== Card9 (Caspase recruitment domain-containing protein 9), Mus musculus [A2AIV8] ==

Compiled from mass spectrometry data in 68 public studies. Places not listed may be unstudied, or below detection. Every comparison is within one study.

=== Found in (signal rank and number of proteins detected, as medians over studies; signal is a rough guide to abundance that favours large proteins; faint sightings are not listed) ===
cortical GFP-negative cells [#200 of 4700 (1 study)]
Hoxb8-derived neutrophils [#880 of 3900 (1 study)]
AML cells [#1200 of 5600 (1 study)]
urine [#790 of 2000 (1 study)]
lung neutrophils [#1200 of 4000 (2 studies, 860 to 1500)]
peritoneal macrophages [#1600 of 6800 (1 study)]
bone marrow inflammatory monocytes [#1600 of 6700 (1 study)]
bone marrow-derived dendritic cells [#1100 of 3200 (1 study)]
bone marrow neutrophils [#1200 of 4000 (3 studies, 840 to 1700)]
Hoxb8-derived macrophages [#1500 of 5100 (2 studies, 1200 to 1700)]
alveolar macrophages [#1400 of 4000 (1 study)]
blood myeloid cells [#1700 of 6000 (1 study)]
synovial fluid cells [#1300 of 3100 (1 study)]
blood progenitor cells [#2100 of 8300 (1 study)]
BMA3.1A7 cells [#1800 of 5500 (1 study)]
microglia [#1900 of 6100 (8 studies, middle half 1400 to 2100)]
BV-2 cells [#2000 of 6200 (3 studies, 1200 to 2700)]
bone marrow monocytes [#1600 of 4100 (1 study)]
cultured microglia [#2200 of 7000 (1 study)]
leukemia stem cells [#2100 of 6100 (2 studies, 380 to 3800)]
spinal cord macrophages [#2500 of 8400 (1 study)]
forearm bone [#2200 of 6400 (1 study)]
pelvis [#2200 of 6100 (1 study)]
peritoneal exudate cells [#2000 of 4700 (1 study)]
Hoxb8 progenitor cells [#2000 of 4800 (1 study)]
femur [#2300 of 6200 (1 study)]
bone marrow-derived macrophages [#2300 of 6200 (7 studies, 1300 to 3100)]
RAW264.7 cells [#2200 of 5300 (3 studies, 1600 to 2800)]
mini-oocytes [#2500 of 6000 (1 study)]
liver-recruited macrophages [#2200 of 4600 (1 study)]
preosteoclasts [#2500 of 5600 (1 study)]
hematopoietic progenitor cells [#2800 of 6600 (1 study)]
lineage-negative bone marrow cells [#2200 of 4000 (1 study)]
bone marrow [#3100 of 7600 (2 studies, 2600 to 3600)]
N9 microglia [#2800 of 6300 (1 study)]
Ba/F3 cells [#2600 of 5300 (2 studies, 1800 to 3400)]
immortalized bone marrow-derived macrophages [#2500 of 4400 (3 studies, 2000 to 3200)]
immortalized macrophages [#2700 of 4900 (1 study)]
calvaria [#2800 of 4600 (1 study)]
blood basophils [#2500 of 3700 (1 study)]
J774A.1 cells [#3300 of 5900 (1 study)]
IMG microglial cells [#4400 of 7700 (2 studies, 3900 to 4800)]
MutuDC cells [#4200 of 6400 (1 study)]
gonadal white adipocytes [#5000 of 7600 (1 study)]

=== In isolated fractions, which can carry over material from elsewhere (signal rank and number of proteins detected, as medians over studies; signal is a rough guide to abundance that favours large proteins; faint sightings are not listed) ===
bone marrow, cytoplasm [#1000 of 7300 (1 study)]
brain microvessels, microvascular fragments [#2700 of 9100 (1 study)]

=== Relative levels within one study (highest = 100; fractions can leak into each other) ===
bone marrow 100, spleen 36, lung 21, subcutaneous white adipose tissue 15
fractions of 4T1 cells: motile vesicles 100, small extracellular vesicles 52, 2800 g pellet 25, blebbisomes 10, down to large extracellular vesicles 7

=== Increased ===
day 4 neutrophils vs day 0 progenitors, control cells — neutrophils differentiated from mouse Hoxb8 cells for 4 days vs mouse Hoxb8 cell-derived progenitors, before differentiation — 3.3-fold (n=3)
CDAHFD vs regular chow — liver of mice — 2.1-fold (n=6)
imiquimod with vehicle gel vs vehicle gel only — back skin of adult mice — 2.4-fold (n=6)

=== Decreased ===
GATA-2 -77 enhancer mutant vs wild type — FACS-sorted blood progenitor cells from mice — 1.6-fold (n=3)
LPS (6 h) vs untreated — immortalized mouse macrophages (wild type) — 1.8-fold (n=3)
LPS (24 h) vs untreated — immortalized mouse macrophages (wild type) — 2.1-fold (n=3)
LPS (6 h) vs untreated, in MARCKS knockout cells — immortalized mouse macrophages with CRISPR MARCKS knockout — 1.9-fold (n=3)
LPS (24 h) vs untreated, in MARCKS knockout cells — immortalized mouse macrophages with CRISPR MARCKS knockout — 1.5-fold (n=3)
AML1-ETO-driven vs MLL-AF9-driven leukemia — leukemia stem cell-enriched GFP+Kit+ bone marrow cells from mice transplanted with LSK cells transduced with an oncogene — 1.8-fold (n=4)
Ndufs4 knockout vs non-targeting control — allograft tumors of mouse melanoma cells grown in C57BL/6 mice — 1.4-fold (n=4)
cold (5 °C) vs thermoneutral (30 °C), 3 weeks — subcutaneous white adipose tissue of male C57BL/6J mice — quantified only in sWAT thermoneutral (n=5)

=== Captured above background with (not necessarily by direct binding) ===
HA-IKZF1 wild-type pull-down vs control cells pull-down — anti-HA pull-downs from mouse B3 pre-B cells — quantified only in IKZF1 wild type (n=3)

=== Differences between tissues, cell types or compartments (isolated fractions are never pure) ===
MoVes vs small EVs — extracellular vesicles from mouse 4T1 breast cancer cells — 2.2-fold higher (n=3)
MoVes vs large EVs — extracellular vesicles from mouse 4T1 breast cancer cells — 12-fold higher (n=3)
sorted mast cells vs total peritoneal exudate cells — Mus musculus — 2.3-fold lower (n=6)
pDC vs cDC2 — Mus musculus — 5.9-fold lower (n=4)

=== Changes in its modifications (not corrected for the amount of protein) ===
S424 phosphorylation (A2AIV8): ruxolitinib and EPO vs EPO alone, wild-type JAK2 — mouse Ba/F3 pro-B cells expressing JAK2 — 3.3-fold higher (n=4)
S425 phosphorylation (A2AIV8): JAK2 V617F vs wild-type JAK2, both untreated — mouse Ba/F3 pro-B cells expressing JAK2 — 3.4-fold higher (n=4)
S431 phosphorylation (A2AIV8): ruxolitinib and EPO vs EPO alone, wild-type JAK2 — mouse Ba/F3 pro-B cells expressing JAK2 — 2.7-fold higher (n=4)
S451 phosphorylation (A2AIV8): EPO vs untreated, wild-type JAK2 — mouse Ba/F3 pro-B cells expressing JAK2 — 1.8-fold lower (n=4)
S451 phosphorylation (A2AIV8): ruxolitinib and EPO vs EPO alone, wild-type JAK2 — mouse Ba/F3 pro-B cells expressing JAK2 — 1.6-fold higher (n=4)
S461 phosphorylation (A2AIV8): ruxolitinib and EPO vs EPO alone, wild-type JAK2 — mouse Ba/F3 pro-B cells expressing JAK2 — 2.2-fold lower (n=4)